Title: Plasma metabolites detected by GC-MS in people without heart failure undergoing catheter ablation for supraventricular arrhythmia

Peripheral venous blood from patients with normal left ventricular function, scheduled for catheter ablation of a supraventricular arrhythmia, was collected into EDTA tubes containing a solution that slows nucleotide breakdown. Plasma was extracted with methanol and water, derivatized and analysed by gas chromatography–mass spectrometry. These patients were the comparison group in a study of heart failure and cardiac resynchronization therapy.

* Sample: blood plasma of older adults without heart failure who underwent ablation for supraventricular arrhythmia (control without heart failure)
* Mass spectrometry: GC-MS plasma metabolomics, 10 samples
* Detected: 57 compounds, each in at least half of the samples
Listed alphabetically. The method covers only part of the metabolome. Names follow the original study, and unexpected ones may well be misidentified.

2-Hydroxybutyric acid; 3-Hydroxybutyric acid; Acetic acid; Acetoacetic acid; Acetone; Alanine; Allo-inositol; Arabitol; Benzoic acid; beta-Alanine; Cholesterol; Citric acid; Creatine; Creatinine; Cysteine; Fumaric acid; Glucose; Glutamic acid; Glutamine; Glyceric acid; Glycerol; Glycerol 1-phosphate; Glycine; Glycolic acid; Heptadecanoic acid; Isoleucine; Lactic acid; Leucine; Linoleic acid.
Lysine; Malonic acid; Mannitol; Methylguanidine; Myristic acid; N-Methylhistidine; Nicotinic acid; Oleic acid; Ornithine; Oxalic acid; Palmitic acid; Palmitoleic acid; Phenylalanine; Phosphoric acid; Proline; Pyrophosphate; Pyruvic acid; Serine; Serotonin; Stearic acid; Succinic acid; Threitol; Threonine; Tryptophan; Tyrosine; Urea; Uric acid; Valine.

The detected compounds cover the main classes expected in plasma: amino acids, glucose and lactate, the ketone bodies 3-hydroxybutyrate and acetoacetate, Krebs cycle intermediates such as citrate, succinate and fumarate, free fatty acids including palmitic, oleic and stearic acids, and nitrogenous waste such as urea, creatinine and uric acid. The list is not ranked by amount. These are arrhythmia patients rather than healthy volunteers.